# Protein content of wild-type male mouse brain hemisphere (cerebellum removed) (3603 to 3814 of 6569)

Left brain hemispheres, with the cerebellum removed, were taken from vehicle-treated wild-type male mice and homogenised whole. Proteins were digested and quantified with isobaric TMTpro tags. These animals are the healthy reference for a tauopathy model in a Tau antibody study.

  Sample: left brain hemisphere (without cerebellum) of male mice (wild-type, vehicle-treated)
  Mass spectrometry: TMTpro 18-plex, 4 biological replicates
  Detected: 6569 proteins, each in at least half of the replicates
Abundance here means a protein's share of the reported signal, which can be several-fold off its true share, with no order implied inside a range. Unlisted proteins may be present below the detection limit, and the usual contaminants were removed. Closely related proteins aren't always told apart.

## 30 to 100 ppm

| Gene | Accession | Protein |
| --- | --- | --- |
| Abraxas2 | Q3TCJ1 | BRISC complex subunit Abraxas 2 |
| Adck1 | Q9D0L4 | AarF domain-containing protein kinase 1 |
| Agpat5 | Q9D1E8 | 1-acyl-sn-glycerol-3-phosphate acyltransferase epsilon |
| Ankrd13d | Q6PD24 | Ankyrin repeat domain-containing protein 13D |
| Ankrd34a | B2RW11 | Ankyrin repeat domain 34A |
| Anp32e | P97822 | Acidic leucine-rich nuclear phosphoprotein 32 family member E |
| Ap3b1 | Q9Z1T1 | AP-3 complex subunit beta-1 |
| Araf | P04627 | Serine/threonine-protein kinase A-Raf |
| Arhgef10 | Q8C033 | Rho guanine nucleotide exchange factor 10 |
| Arid1b | E9Q4N7 | AT-rich interactive domain-containing protein 1B |
| Armh3 | Q6PD19 | Armadillo-like helical domain-containing protein 3 |
| Asic1 | Q6NXK8 | Acid-sensing ion channel 1 |
| Asphd2 | Q80VP9 | Aspartate beta-hydroxylase domain-containing protein 2 |
| AW551984 | Q8BGF0 | von Willebrand factor A domain-containing protein 5A |
| Bad | Q61337 | Bcl2-associated agonist of cell death |
| Bckdk | O55028 | Branched-chain alpha-ketoacid dehydrogenase kinase |
| Brd3 | Q8K2F0 | Bromodomain-containing protein 3 |
| Ca14 | Q9WVT6 | Carbonic anhydrase 14 |
| Cbl | P22682 | E3 ubiquitin-protein ligase CBL |
| Cd2ap | Q9JLQ0 | CD2-associated protein |
| Cdc42ep1 | Q91W92 | Cdc42 effector protein 1 |
| Cdh8 | P97291 | Cadherin-8 |
| Cert1 | Q9EQG9 | Ceramide transfer protein |
| Chmp2b | Q8BJF9 | Charged multivesicular body protein 2b |
| Clvs2 | Q8BG92 | Clavesin-2 |
| Cnnm2 | Q3TWN3 | Metal transporter CNNM2 |
| Cntnap4 | Q99P47 | Contactin-associated protein-like 4 |
| Cox6a1 | P43024 | Cytochrome c oxidase subunit 6A1, mitochondrial |
| Cox7a2l | Q61387 | Cytochrome c oxidase subunit 7A2-like, mitochondrial |
| Cpne9 | Q1RLL3 | Copine-9 |
| Cpsf1 | Q9EPU4 | Cleavage and polyadenylation specificity factor subunit 1 |
| Crot | Q9DC50 | Peroxisomal carnitine O-octanoyltransferase |
| Cryzl1 | Q921W4 | Quinone oxidoreductase-like protein 1 |
| Csk | P41241 | Tyrosine-protein kinase CSK |
| Cuedc2 | Q9CXX9 | CUE domain-containing protein 2 |
| Cyth1 | Q9QX11 | Cytohesin-1 |
| Dars2 | Q8BIP0 | Aspartate--tRNA ligase, mitochondrial |
| Dennd4b | Q3U1Y4 | DENN domain-containing protein 4B |
| Dgkq | Q6P5E8 | Diacylglycerol kinase theta |
| Dguok | Q9QX60 | Deoxyguanosine kinase, mitochondrial |
| Dhx29 | Q6PGC1 | ATP-dependent RNA helicase DHX29 |
| Dnajb14 | Q149L6 | DnaJ homolog subfamily B member 14 |
| Ecsit | Q9QZH6 | Evolutionarily conserved signaling intermediate in Toll pathway, mitochondrial |
| Efnb3 | O35393 | Ephrin-B3 |
| Eif6 | O55135 | Eukaryotic translation initiation factor 6 |
| Elavl2 | Q60899 | ELAV-like protein 2 |
| Elfn1 | Q8C8T7 | Protein ELFN1 |
| Entpd1 | P55772 | Ectonucleoside triphosphate diphosphohydrolase 1 |
| Erlin1 | Q91X78 | Erlin-1 |
| Ethe1 | Q9DCM0 | Persulfide dioxygenase ETHE1, mitochondrial |
| Ewsr1 | Q61545 | RNA-binding protein EWS |
| Extl2 | Q9ES89 | Exostosin-like 2 |
| Fam184a | E9PW83 | Family with sequence similarity 184, member A |
| Fam210a | Q8BGY7 | Protein FAM210A |
| Fam81a | Q3UXZ6 | Protein FAM81A |
| Fau | P62862 | Ubiquitin-like FUBI-ribosomal protein eS30 fusion protein |
| Fbln5 | Q9WVH9 | Fibulin-5 |
| Fbxo22 | Q78JE5 | F-box only protein 22 |
| Fbxo7 | Q3U7U3 | F-box only protein 7 |
| Fdx2 | Q9CPW2 | Ferredoxin-2, mitochondrial |
| Foxk2 | Q3UCQ1 | Forkhead box protein K2 |
| Frmd8 | Q3UFK8 | FERM domain-containing protein 8 |
| Fxyd6 | Q9D164 | FXYD domain-containing ion transport regulator 6 |
| Gabra3 | P26049 | Gamma-aminobutyric acid receptor subunit alpha-3 |
| Gabrb1 | P50571 | Gamma-aminobutyric acid receptor subunit beta-1 |
| Gfer | P56213 | FAD-linked sulfhydryl oxidase ALR |
| Gigyf2 | Q6Y7W8 | GRB10-interacting GYF protein 2 |
| Gjb6 | P70689 | Gap junction beta-6 protein |
| Gjc3 | Q921C1 | Gap junction gamma-3 protein |
| Glrx5 | Q80Y14 | Glutaredoxin-related protein 5, mitochondrial |
| Gmpr | Q9DCZ1 | GMP reductase 1 |
| Gpr37l1 | Q99JG2 | G-protein coupled receptor 37-like 1 |
| Gprasp1 | Q5U4C1 | G-protein coupled receptor-associated sorting protein 1 |
| Grm8 | P47743 | Metabotropic glutamate receptor 8 |
| Gstm2 | P15626 | Glutathione S-transferase Mu 2 |
| Gstt1 | Q64471 | Glutathione S-transferase theta-1 |
| H1-1 | P43275 | Histone H1.1 |
| Hace1 | Q3U0D9 | E3 ubiquitin-protein ligase HACE1 |
| Hdac4 | Q6NZM9 | Histone deacetylase 4 |
| Herc4 | Q6PAV2 | Probable E3 ubiquitin-protein ligase HERC4 |
| Hs1bp3 | Q3TC93 | HCLS1-binding protein 3 |
| Hscb | Q8K3A0 | Iron-sulfur cluster co-chaperone protein HscB |
| Hypk | Q9CR41 | Huntingtin-interacting protein K |
| Il1rap | Q61730 | Interleukin-1 receptor accessory protein |
| Impdh1 | P50096 | Inosine-5'-monophosphate dehydrogenase 1 |
| Inpp4b | Q6P1Y8 | Type II inositol 3,4-bisphosphate 4-phosphatase |
| Kank4 | Q6P9J5 | KN motif and ankyrin repeat domain-containing protein 4 |
| Kcnj3 | P63250 | G protein-activated inward rectifier potassium channel 1 |
| Kdsr | Q6GV12 | 3-ketodihydrosphingosine reductase |
| Kiaa1671 | Q8BRV5 | Uncharacterized protein KIAA1671 |
| Kif3c | O35066 | Kinesin-like protein KIF3C |
| Kpna6 | O35345 | Importin subunit alpha-7 |
| Krt8 | P11679 | Keratin, type II cytoskeletal 8 |
| Ldah | Q8BVA5 | Lipid droplet-associated hydrolase |
| Lgmn | O89017 | Legumain |
| Lhpp | Q9D7I5 | Phospholysine phosphohistidine inorganic pyrophosphate phosphatase |
| Lin7a | Q8JZS0 | Protein lin-7 homolog A |
| Lpcat4 | Q6NVG1 | Lysophospholipid acyltransferase LPCAT4 |
| Lrp1b | Q9JI18 | Low-density lipoprotein receptor-related protein 1B |
| Lyn | P25911 | Tyrosine-protein kinase Lyn |
| Maged2 | Q9ER67 | Melanoma-associated antigen D1 |
| Matk | P41242 | Megakaryocyte-associated tyrosine-protein kinase |
| Mdga2 | P60755 | MAM domain-containing glycosylphosphatidylinositol anchor protein 2 |
| Micall1 | Q8BGT6 | MICAL-like protein 1 |
| Mrpl1 | Q99N96 | Large ribosomal subunit protein uL1m |
| Mrpl17 | Q9D8P4 | Large ribosomal subunit protein bL17m |
| Mrpl19 | Q9D338 | Large ribosomal subunit protein bL19m |
| Mrpl40 | Q9Z2Q5 | Large ribosomal subunit protein mL40 |
| Mrpl49 | Q9CQ40 | Large ribosomal subunit protein mL49 |
| Mrpl9 | Q99N94 | Large ribosomal subunit protein bL9m |
| Mrps2 | Q924T2 | Small ribosomal subunit protein uS2m |
| Mrs2 | Q5NCE8 | Magnesium transporter MRS2 homolog, mitochondrial |
| Mtss2 | Q6P9S0 | Protein MTSS 2 |
| Mvp | Q9EQK5 | Major vault protein |
| Naga | Q9QWR8 | Alpha-N-acetylgalactosaminidase |
| Nars2 | Q8BGV0 | Asparaginyl-tRNA synthetase |
| Ncor2 | Q9WU42 | Nuclear receptor corepressor 2 |
| Ndufa13 | Q9ERS2 | NADH dehydrogenase [ubiquinone] 1 alpha subcomplex subunit 13 |
| Ndufb3 | Q9CQZ6 | NADH dehydrogenase [ubiquinone] 1 beta subcomplex subunit 3 |
| Nek7 | Q9ES74 | Serine/threonine-protein kinase Nek7 |
| Nfix | P70257 | Nuclear factor 1 X-type |
| Nme3 | Q9WV85 | Nucleoside diphosphate kinase 3 |
| Nsdhl | Q9R1J0 | Sterol-4-alpha-carboxylate 3-dehydrogenase, decarboxylating |
| Ntng2 | Q8R4F1 | Netrin-G2 |
| Nup107 | Q8BH74 | Nuclear pore complex protein Nup107 |
| Oxnad1 | Q8VE38 | Oxidoreductase NAD-binding domain-containing protein 1 |
| Pbdc1 | Q9D0B6 | Protein PBDC1 |
| Pcna | P17918 | Proliferating cell nuclear antigen |
| Pde12 | Q3TIU4 | 2',5'-phosphodiesterase 12 |
| Pdlim3 | O70209 | PDZ and LIM domain protein 3 |
| Pex19 | Q8VCI5 | Peroxisomal biogenesis factor 19 |
| Phldb1 | Q6PDH0 | Pleckstrin homology-like domain family B member 1 |
| Pigs | Q6PD26 | GPI-anchor transamidase component PIGS |
| Pin4 | Q9CWW6 | Peptidyl-prolyl cis-trans isomerase NIMA-interacting 4 |
| Pithd1 | Q8BWR2 | PITH domain-containing protein 1 |
| Pja2 | Q80U04 | E3 ubiquitin-protein ligase Praja-2 |
| Podxl2 | Q8CAE9 | Podocalyxin-like protein 2 |
| Ppih | Q9D868 | Peptidyl-prolyl cis-trans isomerase H |
| Ppil1 | Q9D0W5 | Peptidyl-prolyl cis-trans isomerase-like 1 |
| Ppip5k1 | A2ARP1 | Inositol hexakisphosphate and diphosphoinositol-pentakisphosphate kinase 1 |
| Ppp1r1a | Q9ERT9 | Protein phosphatase 1 regulatory subunit 1A |
| Prpf38b | Q80SY5 | Pre-mRNA-splicing factor 38B |
| Ptgr3 | Q8BGC4 | Prostaglandin reductase-3 |
| Pym1 | Q8CHP5 | Partner of Y14 and mago |
| Rab8b | P61028 | Ras-related protein Rab-8B |
| Rabif | Q91X96 | Guanine nucleotide exchange factor MSS4 |
| Rad23a | P54726 | UV excision repair protein RAD23 homolog A |
| Rapgef1 | Q91ZZ2 | CRK SH3-binding GNRP |
| Rasgrp1 | Q9Z1S3 | RAS guanyl-releasing protein 1 |
| Reep1 | Q8BGH4 | Receptor expression-enhancing protein 1 |
| Rims3 | Q80U57 | Regulating synaptic membrane exocytosis protein 3 |
| Rnf167 | Q91XF4 | E3 ubiquitin-protein ligase RNF167 |
| Rtf1 | A2AQ19 | RNA polymerase-associated protein RTF1 homolog |
| Ryr3 | A2AGL3 | Ryanodine receptor 3 |
| S100b | P50114 | Protein S100-B |
| Scaf8 | Q6DID3 | SR-related and CTD-associated factor 8 |
| Scn4b | Q7M729 | Sodium channel regulatory subunit beta-4 |
| Sdcbp | O08992 | Syntenin-1 |
| Sec14l1 | A8Y5H7 | SEC14-like protein 1 |
| Sec61a1 | P61620 | Protein transport protein Sec61 subunit alpha isoform 1 |
| Seh1l | Q8R2U0 | Nucleoporin SEH1 |
| Sephs1 | Q8BH69 | Selenide, water dikinase 1 |
| Sestd1 | Q80UK0 | SEC14 domain and spectrin repeat-containing protein 1 |
| Sh2d5 | Q8JZW5 | SH2 domain-containing protein 5 |
| Slc12a9 | Q99MR3 | Solute carrier family 12 member 9 |
| Slc14a1 | Q8VHL0 | Urea transporter 1 |
| Slc30a3 | P97441 | Probable proton-coupled zinc antiporter SLC30A3 |
| Slc6a3 | Q61327 | Sodium-dependent dopamine transporter |
| Slirp | Q9D8T7 | SRA stem-loop-interacting RNA-binding protein, mitochondrial |
| Slitrk1 | Q810C1 | SLIT and NTRK-like protein 1 |
| Snx7 | Q9CY18 | Sorting nexin-7 |
| Spcs1 | Q9D958 | Signal peptidase complex subunit 1 |
| Srp9 | P49962 | Signal recognition particle 9 kDa protein |
| Stam2 | O88811 | Signal transducing adapter molecule 2 |
| Stat1 | P42225 | Signal transducer and activator of transcription 1 |
| Stat5b/Stat5a | P42232 | Signal transducer and activator of transcription 5B |
| Stau1 | Q9Z108 | Double-stranded RNA-binding protein Staufen homolog 1 |
| Stim2 | P83093 | Stromal interaction molecule 2 |
| Svop | Q8BFT9 | Synaptic vesicle 2-related protein |
| Tbck | Q8BM85 | TBC domain-containing protein kinase-like protein |
| Tgfbrap1 | Q3UR70 | Transforming growth factor-beta receptor-associated protein 1 |
| Thtpa | Q8JZL3 | Thiamine-triphosphatase |
| Timm23 | Q9WTQ8 | Mitochondrial import inner membrane translocase subunit Tim23 |
| Timmdc1 | Q8BUY5 | Complex I assembly factor TIMMDC1, mitochondrial |
| Tmed7 | E9Q7G1 | Transmembrane emp24 domain-containing protein 7 |
| Tmem35a | Q9D328 | Novel acetylcholine receptor chaperone |
| Tmem43 | Q9DBS1 | Transmembrane protein 43 |
| Tmem9b | Q9JJR8 | Transmembrane protein 9B |
| Tmsb15l | Q8C0W0 | Thymosin beta 15b like |
| Tomm20 | Q9DCC8 | Mitochondrial import receptor subunit TOM20 homolog |
| Tpmt | O55060 | Thiopurine S-methyltransferase |
| Tspan2 | Q922J6 | Tetraspanin-2 |
| Tspan7 | Q62283 | Tetraspanin-7 |
| Tubgcp3 | P58854 | Gamma-tubulin complex component 3 |
| Txndc17 | Q9CQM5 | Thioredoxin domain-containing protein 17 |
| Ubap2 | Q91VX2 | Ubiquitin-associated protein 2 |
| Ube2e3 | P52483 | Ubiquitin-conjugating enzyme E2 E3 |
| Ube2f | Q9CY34 | NEDD8-conjugating enzyme UBE2F |
| Ubl7 | Q91W67 | Ubiquitin-like protein 7 |
| Ubxn7 | Q6P5G6 | UBX domain-containing protein 7 |
| Ufsp2 | Q99K23 | Ufm1-specific protease 2 |
| Usp25 | P57080 | Ubiquitin carboxyl-terminal hydrolase 25 |
| Uvrag | Q8K245 | UV radiation resistance-associated protein |
| Vac14 | Q80WQ2 | Protein VAC14 homolog |
| Vps13d | B1ART1 | Vacuolar protein sorting 13D |
| Vps8 | Q0P5W1 | Vacuolar protein sorting-associated protein 8 homolog |
| Wwp1 | Q8BZZ3 | NEDD4-like E3 ubiquitin-protein ligase WWP1 |
| Zc3h14 | Q8BJ05 | Zinc finger CCCH domain-containing protein 14 |
| Zc3h4 | E9Q8K8 | Zinc finger CCCH domain-containing protein 4 |
| Zfyve9 | A2A8R0 | Zinc finger FYVE domain-containing protein |
| Znf207 | Q9JMD0 | BUB3-interacting and GLEBS motif-containing protein ZNF207 |
| Zswim8 | Q3UHH1 | Zinc finger SWIM domain-containing protein 8 |